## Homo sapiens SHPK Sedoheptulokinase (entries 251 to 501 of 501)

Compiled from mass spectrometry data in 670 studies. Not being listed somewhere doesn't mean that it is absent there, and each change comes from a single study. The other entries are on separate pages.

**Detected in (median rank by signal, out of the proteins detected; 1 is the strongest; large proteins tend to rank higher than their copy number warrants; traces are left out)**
• ileum | no. 2400 of 3500 (1 study)
• iPSC-derived neuronal cells | no. 3500 of 7600 (1 study)
• mobilized peripheral blood CD34+ cells | no. 3700 of 8300 (1 study)
• WaGa cells (Homo sapiens with Merkel cell polyomavirus) | no. 2600 of 4200 (1 study)
• patient-derived glioblastoma cells | no. 2600 of 4100 (1 study)
• cardiac fibroblasts | no. 2600 of 3900 (1 study)
• brain endothelial cells | no. 3800 of 8500 (1 study)
• EGI-1 cells | no. 3100 of 5800 (1 study)
• iPSC-derived astrocytes (Homo sapiens with JC polyomavirus) | no. 3600 of 7600 (1 study)
• substantia nigra | no. 2900 of 5000 (2 studies, 2600 to 3200)
• NCI-H660 cells | no. 4000 of 9500 (1 study)
• colon mucosa | no. 2900 of 4900 (1 study)
• HCC1937 cells | no. 2600 of 4100 (1 study)
• peripheral blood mononuclear cells | no. 3300 of 6300 (3 studies, 3200 to 3400)
• COR-L24 cells | no. 3800 of 8500 (1 study)
• THP-1 cells | no. 3200 of 6100 (5 studies, 760 to 4200)
• OPM-2 cells | no. 3700 of 8100 (1 study)
• KM12SM cells | no. 3400 of 6700 (1 study)
• colorectal tumor | no. 4200 of 10000 (1 study)
• MelJuSo cells | no. 3400 of 6700 (1 study)
• urothelial cells (Homo sapiens with BK polyomavirus) | no. 3600 of 7500 (1 study)
• breast | no. 2900 of 5000 (2 studies, 1300 to 4600)
• cholangiocytes | no. 3600 of 7500 (1 study)
• kidney endothelial cells | no. 3900 of 8500 (1 study)
• synovial fibroblasts | no. 3300 of 6000 (1 study)
• MDA-MB-415 cells | no. 2700 of 4000 (1 study)
• iPSC-derived midbrain dopaminergic neurons | no. 3500 of 6800 (2 studies)
• aortic valve | no. 2600 of 3800 (1 study)
• lung endothelial cells | no. 3900 of 8500 (1 study)
• bronchial epithelial cells (Homo sapiens with Severe acute respiratory syndrome coronavirus 2) | no. 3100 of 5400 (1 study)
• bronchial epithelial cells (Homo sapiens with Severe acute respiratory syndrome-related coronavirus) | no. 3100 of 5400 (1 study)
• anterior lens capsule | no. 3100 of 5500 (1 study)
• RPE-1 cells | no. 2900 of 4600 (1 study)
• skull bone marrow | no. 2800 of 4300 (1 study)
• OE33 cells | no. 3100 of 5500 (1 study)
• iPSC-derived microglia | no. 3500 of 6700 (2 studies, 2700 to 4300)
• SNU-C5 cells (Homo sapiens with Escherichia coli) | no. 4100 of 9100 (1 study)
• JJN-3 cells | no. 3900 of 8400 (1 study)
• HaCaT cells | no. 4000 of 9000 (2 studies, 4000 to 4100)
• A549 cells (Homo sapiens with Influenza B virus) | no. 3100 of 5300 (1 study)
• A549 cells (Homo sapiens with Human adenovirus C serotype 5) | no. 3200 of 5600 (1 study)
• SK-MEL-28 cells | no. 4500 of 11000 (1 study)
• liver spheroids | no. 3300 of 5900 (1 study)
• NCI-H23 cells | no. 3400 of 6100 (2 studies, 1600 to 5100)
• KM12L4a cells | no. 3200 of 5600 (1 study)
• glioma stem cells | no. 4000 of 8500 (2 studies, 3900 to 4100)
• cardiac endothelial cells | no. 4000 of 8400 (1 study)
• blood outgrowth endothelial cells | no. 4000 of 8300 (1 study)
• bronchial epithelial cells | no. 3200 of 5500 (1 study)
• A549 cells | no. 3700 of 7300 (15 studies, middle half 3300 to 4100)
• urothelial cells | no. 3800 of 7500 (1 study)
• SaOS-2 cells | no. 3700 of 7000 (1 study)
• U251 cells | no. 3600 of 6600 (2 studies, 2600 to 4600)
• EBC-1 cells | no. 3700 of 7100 (1 study)
• colon cancer cells | no. 3400 of 6100 (1 study)
• neural progenitor cells | no. 3700 of 7300 (3 studies, 2500 to 5000)
• blood neutrophils | no. 3000 of 4500 (3 studies, 2800 to 3000)
• HCT-15 cells | no. 3200 of 5400 (1 study)
• T cells | no. 3000 of 4400 (3 studies, 1700 to 3000)
• SK-N-BE(2) cells | no. 3700 of 6800 (2 studies, 3200 to 4100)
• aortic endothelial cells | no. 4100 of 8600 (1 study)
• liver endothelial cells | no. 4100 of 8400 (1 study)
• umbilical vein endothelial cells | no. 3400 of 5900 (3 studies, 2300 to 3400)
• RC-K8 cells | no. 4000 of 7800 (1 study)
• colorectal adenoma | no. 3200 of 5200 (2 studies, 2900 to 3500)
• MV4-11 cells | no. 3800 of 7000 (4 studies, 2000 to 3900)
• hTERT RPE-1 cells | no. 3800 of 7100 (3 studies, 810 to 4800)
• AMO-1 cells | no. 3300 of 5300 (1 study)
• HFFF2 cells | no. 3700 of 6700 (1 study)
• soleus muscle | no. 3500 of 5800 (1 study)
• pancreatic islets | no. 3800 of 6900 (1 study)
• BT-20 cells | no. 3500 of 6000 (2 studies, 2200 to 4900)
• MDA-MB-468 cells | no. 4800 of 11000 (1 study)
• 293T cells | no. 4000 of 7600 (1 study)
• tumor | no. 3700 of 6200 (1 study)
• U2OS cells | no. 4200 of 8000 (5 studies, 3200 to 5300)
• 293T cells (Homo sapiens with Severe acute respiratory syndrome coronavirus 2) | no. 4100 of 7600 (1 study)
• SNU-C5 cells | no. 4200 of 8000 (1 study)
• MCF7 and T47D cells | no. 4000 of 7400 (1 study)
• PANC-1 cells | no. 4300 of 8200 (2 studies, 3600 to 5000)
• tumor pericytes | no. 3500 of 5600 (1 study)
• colon organoids | no. 4100 of 7500 (1 study)
• D283 Med cells | no. 4600 of 9600 (1 study)
• MCF10A cells | no. 4300 of 8300 (2 studies, 3900 to 4800)
• low-grade serous ovarian carcinoma cell lines | no. 3500 of 5500 (1 study)
• SW1990 cells | no. 4000 of 7000 (1 study)
• placenta barrier model | no. 4000 of 7000 (1 study)
• A375 cells | no. 3700 of 6000 (10 studies, middle half 2900 to 3800)
• TEX cells | no. 3900 of 6800 (1 study)
• DAOY cells | no. 3700 of 5900 (2 studies, 2600 to 4800)
• double-positive cells | no. 3700 of 5800 (1 study)
• SD-1 cells | no. 3600 of 5700 (1 study)
• OV231 cells | no. 4100 of 7200 (1 study)
• A549 cells (Homo sapiens with Influenza A virus) | no. 4100 of 7100 (2 studies, 3100 to 5000)
• CD4+CCR6+ T cells | no. 3400 of 5000 (1 study)
• OVCAR-3 cells | no. 4500 of 8700 (2 studies, 4000 to 5100)
• SK-MEL-147 cells | no. 4400 of 8000 (1 study)
• BT-549 cells | no. 4200 of 7200 (2 studies, 3600 to 4700)
• kidney tubular epithelial cells | no. 4700 of 9200 (1 study)
• SH-SY5Y cells | no. 4300 of 7500 (10 studies, middle half 3300 to 4300)
• HFFF-TERT fibroblasts (Homo sapiens with Human betaherpesvirus 5) | no. 4300 of 7800 (1 study)
• neurons | no. 3800 of 5800 (1 study)
• MD55A3 cells | no. 4400 of 7700 (1 study)
• SNU-423 cells | no. 4100 of 6600 (1 study)
• A375R cells | no. 3800 of 5600 (1 study)
• HMy2.C1R cells | no. 4400 of 7700 (1 study)
• pleura | no. 3700 of 5500 (1 study)
• LPS141 cells | no. 4100 of 6600 (1 study)
• midbrain organoids | no. 4000 of 6300 (1 study)
• ML-2 cells | no. 3800 of 5800 (1 study)
• RS4;11 cells | no. 3900 of 5800 (1 study)
• leukemic stem/progenitor cells | no. 4500 of 7800 (1 study)
• PL-21 cells | no. 3900 of 5700 (1 study)
• foreskin fibroblasts | no. 4300 of 7200 (1 study)
• NCI-H929 cells | no. 4700 of 8500 (1 study)
• TT cells | no. 4600 of 8100 (1 study)
• SKOV3-IP1 cells | no. 4100 of 6300 (1 study)
• fibroblasts | no. 4000 of 6000 (2 studies, 2900 to 5000)
• bone marrow mesenchymal stromal cells | no. 4000 of 5800 (1 study)
• HPAC cells | no. 4100 of 6100 (1 study)
• gastric cancer cell lines | no. 4500 of 7500 (1 study)
• MEG-01 cells | no. 4500 of 7400 (1 study)
• MOLT-4 cells | no. 4100 of 6100 (1 study)
• iPSC-derived endothelial cells | no. 4300 of 6700 (1 study)
• 1BR3-hTERT cells | no. 4500 of 7400 (1 study)
• 22Rv1 cells | no. 4500 of 7000 (2 studies, 3900 to 5000)
• Huh7 cells (Homo sapiens with Severe acute respiratory syndrome coronavirus 2) | no. 4600 of 7600 (1 study)
• HEL92.1.7 cells | no. 4100 of 5800 (1 study)
• Flp-In T-REx 293 cells | no. 4800 of 8300 (1 study)
• transplanted colon organoids | no. 4400 of 6700 (1 study)
• NB4 cells | no. 4100 of 6000 (1 study)
• MFM223 and MDA-MB-231 cells | no. 4500 of 6900 (1 study)
• OCI-AML5 cells | no. 4100 of 5900 (1 study)
• MDA-MB-231 cells | no. 4400 of 6600 (9 studies, middle half 3300 to 4700)
• Ewing sarcoma cells | no. 4600 of 7300 (1 study)
• iPSC-derived dopaminergic neurons | no. 5000 of 8800 (1 study)
• iPSC-derived neural cells | no. 4900 of 8300 (1 study)
• Huh7 cells | no. 4700 of 7600 (3 studies, 2900 to 6200)
• cervical squamous cell carcinoma cells | no. 4300 of 6300 (1 study)
• mesangial cells | no. 4500 of 6800 (1 study)
• OCI-Ly1 cells | no. 4900 of 7900 (1 study)
• cancer-associated fibroblasts | no. 4400 of 6400 (1 study)
• Ishikawa cells | no. 4600 of 6800 (1 study)
• SK-MEL-2 cells | no. 5100 of 8000 (1 study)
• A431 cells | no. 5100 of 7900 (1 study)
• KYSE-270 cells | no. 5200 of 8300 (1 study)
• prefrontal cortex | no. 5300 of 8500 (1 study)
• BE(2)-C cells | no. 5200 of 7400 (1 study)
• SU.86.86 cells | no. 5500 of 7900 (1 study)

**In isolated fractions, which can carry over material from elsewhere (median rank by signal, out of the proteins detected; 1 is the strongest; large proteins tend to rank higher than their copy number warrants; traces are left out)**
• naive pluripotent stem cells, chromatin | no. 620 of 5600 (1 study)
• P493-6 cells, membranes | no. 460 of 2700 (1 study)
• blood serum, depleted of abundant proteins | no. 350 of 1200 (1 study)
• SHEP21N cells, membranes | no. 630 of 3200 (1 study)
• LS1034 cells, culture medium | no. 910 of 5700 (1 study)
• retina, lysis buffer extract | no. 910 of 4400 (1 study)
• HEK293F cells, cytoplasm | no. 1200 of 5700 (1 study)
• IMR-90 cells, soluble fraction | no. 1400 of 7100 (1 study)
• SW480 cells, culture medium | no. 1200 of 5100 (1 study)

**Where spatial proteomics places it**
• cytosol | U2OS cells, HEK293 cells, iNeurons, A549 cells

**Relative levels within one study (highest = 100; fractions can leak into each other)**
• SUM185PE cells 100, HCC2157 cells 90, MDA-MB-453 cells 69, HCC1937 cells 63, down to HCC1599 cells 41
• hepatocytes 100, liver sinusoidal endothelial cells 21, Kupffer cells 10, hepatic stellate cells 6
• induced pluripotent stem cells 100, embryoid bodies 99, foreskin fibroblasts 53
• SK-MEL-1 cells 100, SK-MEL-3 cells 86, SH-4 cells 78, A375 cells 43, down to RPMI-7951 cells 34
• COG-LL-355h cells 100, MHH-CALL-4 cells 84, COG-LL-402h cells 77, REH cells 77, down to MN-60 cells 31
• COR-L24 cells 100, TT cells 54, KYSE-270 cells 34, SU.86.86 cells 24
• 2102Ep cells 100, embryonic stem cells 18
• HEK293T cells 100, Jurkat cells 62, CAL-33 cells 61, SK-N-AS cells 23
• Hep3B cells 100, HepG2 cells 86, HuH-6 cells 67, HuH-1 cells 55, down to SNU-182 cells 9
• MCF7 cells 100, NCI-H1975 cells 92, NCI-H2030 cells 87, BLM cells 66, down to A431 cells 19
• AsPC-1 cells 100, MIA PaCa-2 cells 98, SW1990 cells 59, HPAC cells 52, down to PANC-1 cells 35
• Hep3B cells 100, HepG2 cells 86, Huh-6 cells 66, HuH-1 cells 55, down to SNU-182 cells 9
• NCI-H1975 cells culture medium 100, NCI-H23 cells culture medium 71, NCI-H1437 cells culture medium 14
• fractions of neural stem cells: cytosol 100, whole 79, nucleus 21

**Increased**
• trastuzumab-resistant vs parental — human BT-474 breast cancer cells — 2x
• development group (neonates and infants) vs children and adults — brain microvessels isolated from post-mortem human cortex — 3.2x (n=10)
• rosiglitazone vs solvent control — adipocytes differentiated in culture from stromal vascular fraction cells of human subcutaneous adipose tissue — 2x (n=7)
• Barrett's esophagus vs normal esophagus — esophageal biopsies from humans — 1.7x (n=5)
• iPSC 201B7 vs parental dermal fibroblasts — human induced pluripotent stem cells 201B7 vs human dermal fibroblasts HDF1388 in culture — 1.9x (n=3)
• apical-out suspension culture vs Matrigel culture, both in differentiation medium for 6 days — human jejunal enteroids derived from adult stem cells — 1.7x (n=4)
• transformed M1B26 cells vs MCF10A cells — FACS-sorted green-labelled human M1B26 cells (transformed MCF10A derivative) vs FACS-sorted red-labelled human MCF10A breast epithelial cells — 1.8x (n=5)
• co-culture with neural progenitor cells vs spheroids alone — human MCF-7 breast cancer cells FACS-sorted from 3D spheroids — 4.1x (n=4)
• CAF-induced MDSC vs immature dendritic cells — monocyte-derived myeloid cells from healthy human blood donors — 1.6x (n=3)
• radioresistant OE33R vs parental radiosensitive OE33P — human OE33 oesophageal adenocarcinoma cells — 1.8x (n=4)
• palbociclib alone (enlarged) vs palbociclib plus Torin1 for 6 days — human RPE1 cells arrested in G1 with palbociclib — 1.6x (n=3)
• enlarged cells vs contact-inhibited cells, both in palbociclib for 6 days — human RPE1 cells arrested in G1 with palbociclib — 1.7x (n=3)
• leiomyosarcoma vs undifferentiated pleomorphic sarcoma — formalin-fixed paraffin-embedded soft tissue sarcoma tumours from patients — 2.2x (n=10)
• MZ1-resistant vs parental — human SUM159 breast cancer cells — 2.3x (n=4)
• semantic dementia vs non-demented controls — laser-microdissected grey matter of temporal cortex from human post-mortem brain — 1.8x (n=22)
• early-onset Alzheimer's disease vs age-matched cognitively unimpaired younger controls — post-mortem middle temporal lobe grey matter from human donors — 1.6x (n=11)
• reconditioning with whole blood vs decellularized — tissue-engineered human veins — 1.3x (n=15)

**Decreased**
• 22Rv1 prostate cancer cells vs benign RWPE-1 cells, both in MEM — human 22Rv1 prostate cancer cells vs human RWPE-1 benign prostate epithelial cells — 1.5x (n=3)
• cisplatin vs dimethylformamide vehicle — human A549 lung carcinoma cells — 2.1x (n=5)
• term vs second trimester gestation — extracellular vesicles isolated from human amniotic fluid — 3.5x (n=6)
• EBV infection (2 days) vs uninfected — primary B cells isolated from human peripheral blood and cultured — 1.7x (n=3)
• cortical organoids (IDMA medium) vs undifferentiated iPSCs — 10-week cortical organoids differentiated from human induced pluripotent stem cells vs human induced pluripotent stem cells (UCLiOO017-A-1 line) — 1.8x (n=3)
• cortical organoids (BrainPhys medium) vs undifferentiated iPSCs — 10-week cortical organoids differentiated from human induced pluripotent stem cells vs human induced pluripotent stem cells (UCLiOO017-A-1 line) — 1.9x (n=3)
• 60 days of differentiation vs undifferentiated stem cells — human neocortex-derived neuroepithelial stem cell cultures — 1.7x (n=3)
• 120 days of differentiation vs undifferentiated stem cells — human neocortex-derived neuroepithelial stem cell cultures — 1.8x (n=2)
• neoplastic parenchyma vs histologically healthy acinar parenchyma — microdissected parenchymal regions of pancreas from pancreatic ductal adenocarcinoma patients — 3.8x (n=9)
• STIL vs FOXJ1-negative epithelium — laser-microdissected epithelial cells from human fallopian tube lesions and high-grade serous carcinoma — 2.3x (n=8)
• HNF4A DNA-binding domain deletion vs wild type, at day 9 — hepatic progenitor cells (day 9 of differentiation) derived from human embryonic stem cells — 1.8x (n=4)
• PHD2 and GSTP1 double knockout vs control — human HT29 colorectal cancer cells — 1.7x (n=3)
• Ngn2-induced neurons (18 days) vs hiPSCs — human hiPSC-derived Ngn2-induced neurons vs human hiPSCs — 2.2x (n=2)
• 9 days of differentiation vs undifferentiated iPSCs — human iPSC-derived NGN2-induced glial-free excitatory neurons (igNeurons) differentiated from iPSCs — 1.5x (n=3)
• day 40 neurons vs undifferentiated iPSCs — human iPSC-derived NGN2-induced glial-free excitatory neurons (igNeurons) differentiated from iPSCs — 5.8x (n=3)
• day 14 of neuronal induction vs undifferentiated iPSCs — human iPSC-derived cells carrying doxycycline-inducible NGN2, cultured feeder-free — 1.6x (n=3)
• IFNγ plus LPS vs IL-4 (48 h) — macrophages differentiated from human induced pluripotent stem cells — 1.7x (n=3)
• day 3 vs day 0 of doxycycline-induced NGN3 differentiation — human NGN3-inducible iPSC-derived neurons (NGN3m line) differentiated in culture — 1.5x (n=3)
• day 7 of differentiation vs day 0 iPSCs — human Ff-I01 iPSCs differentiated into hepatocyte-like cells in 2D culture — 1.6x (n=3)
• day 9 of differentiation vs day 0 iPSCs — human Ff-I01 iPSCs differentiated into hepatocyte-like cells in 2D culture — 1.4x (n=3)
• day 11 of differentiation vs day 0 iPSCs — human Ff-I01 iPSCs differentiated into hepatocyte-like cells in 2D culture — 1.4x (n=3)
• day 17 of differentiation vs day 0 iPSCs — human Ff-I01 iPSCs differentiated into hepatocyte-like cells in 2D culture — 2.7x (n=2)
• day 21 of differentiation vs day 0 iPSCs — human Ff-I01 iPSCs differentiated into hepatocyte-like cells in 2D culture — 1.5x (n=3)
• hepatocellular carcinoma tumor vs adjacent non-tumor tissue — liver tissue from patients with hepatocellular carcinoma — 4.3x (n=124)
• hepatocellular carcinoma tumor vs matched adjacent non-tumor tissue — liver tissue of hepatocellular carcinoma patients — 3.1x (n=8)
• lymphocyte-rich hepatocellular carcinoma vs adjacent normal tissue — formalin-fixed paraffin-embedded liver tissue from patients with hepatocellular carcinoma — 2.4x (n=13)
• hepatocellular carcinoma tumor vs adjacent non-tumorous liver — immune cell-depleted cell pellets (tumor, hepatocyte and stromal cells) from liver tissue of patients with hepatocellular carcinoma — 3.2x (n=29)
• severe alcohol-related hepatitis vs healthy liver — RIPA-soluble protein fraction of human liver tissue — 1.5x (n=11)
• long-term estrogen-deprived (LTED) vs parental, both serum-starved and unstimulated — human MCF7 breast cancer cells — 2.3x (n=3)
• long-term estrogen-deprived (LTED) cells in their own estrogen-free medium vs parental cells in normal medium — human MCF7 breast cancer cells — 2.3x (n=3)
• palbociclib (7 days) vs DMSO, serum-free medium for the last 24 h — human MDA-MB-231 breast cancer cells — 1.3x (n=3)
• RMC-7977 (168 h) vs DMSO — human PANC-1 pancreatic cancer cells — 1.6x (n=3)
• acinar cell carcinoma vs normal — formalin-fixed paraffin-embedded pancreas tissue from people — 1.6x (n=9)
• pancreatic ductal adenocarcinoma vs normal — formalin-fixed paraffin-embedded pancreas tissue from people — 1.8x (n=9)
• signet ring carcinoma cells vs non-cancerous epithelial cells — laser-microdissected cells from formalin-fixed prostate tissue of a patient with signet ring cell carcinoma — 2x (n=3)
• retinoic acid in 10% FBS for 6 days vs undifferentiated — human SH-SY5Y neuroblastoma cells — 1.6x (n=3)
• retinoic acid in 3% FBS for 6 days vs undifferentiated — human SH-SY5Y neuroblastoma cells — 1.8x (n=3)
• differentiation for 10 days vs undifferentiated, wild type — human SH-SY5Y neuroblastoma cells — 1.6x (n=3)
• oxaliplatin vs untreated, both with scramble siRNA — human SW620 colorectal cancer cells — 7.9x (n=3)
• 2% DMSO vs N2B27 medium without DMSO — human naive pluripotent stem cells differentiated in 2D culture toward trophectoderm — 1.9x

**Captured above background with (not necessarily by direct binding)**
• FLAG-AK2 pull-down vs empty vector pull-down, both SDA crosslinked in cells — anti-FLAG pull-downs from human 293 cells transfected with FLAG-AK2 vs anti-FLAG pull-downs from human 293 cells transfected with empty vector — 3x (n=3)
• miniTurbo-mCherry-p62 proximity labelling vs mCherry-p62 without miniTurbo — streptavidin pull-downs of biotinylated proteins from human RPE1 cells stably expressing mCherry-p62 — 2.3x (n=4)
• StcE E447D pull-down vs unenriched lysate — StcE E447D mucin pull-downs from human SK-BR-3 breast cancer cell lysate vs human SK-BR-3 breast cancer cell lysate — 27x (n=3)
• Flag-Tet2CD pull-down vs empty vector pull-down — anti-FLAG pull-downs from human SW480 colon cancer cells — quantified only in SW480 Tet2CD (n=3, technical repeats)

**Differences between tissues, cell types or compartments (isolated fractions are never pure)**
• embryonal carcinoma cells vs foreskin fibroblasts — Homo sapiens — quantified only in EC cells (n=3)
• nucleus vs cytosol, resting cells — Homo sapiens CD4+ T cells — 3x lower (n=3)
• membrane/organelle fraction vs cytosol, resting cells — Homo sapiens CD4+ T cells — 2.3x lower (n=3)
• isolated cerebral vessels vs bulk cortical tissue — cortical brain tissue of healthy adult humans — 2.5x lower (n=4)
• fibroblasts vs iPSCs — Homo sapiens — 1.6x lower (n=3)
• foreskin fibroblasts vs H9 embryonic stem cells — Homo sapiens — 1.5x lower (n=3)
• foreskin fibroblasts vs HS980 embryonic stem cells — Homo sapiens — 1.4x lower (n=3)
• microsomes vs cell lysate — human HEK293T cells expressing cleavable epitope-tagged SEC61b — 1.6x lower (n=3)
• hepatic stellate cells vs hepatocytes — Homo sapiens — 17x lower (n=3)
• HepG2 cells vs PH5CH hepatocytes — Homo sapiens — 2.1x higher (n=3)
• HLE cells vs PH5CH hepatocytes — Homo sapiens — 2.1x lower (n=3)
• neurites vs somata, wild-type ZNF804A — Homo sapiens iPSC-derived cortical neurons — 2.4x higher (n=5)
• liver sinusoidal endothelial cells vs hepatocytes — Homo sapiens — 4.7x lower (n=3)
• nucleus vs whole cell input — human neural stem cells — 3.5x lower (n=4)
• nucleus vs cytosol — human neural stem cells — 4.8x lower (n=4)
• islets vs exocrine tissue, non-pregnant — Homo sapiens — 1.7x lower (n=6)
• fibroblast-like synoviocytes vs mesenchymal stromal cells — Homo sapiens — 1.9x higher (n=5)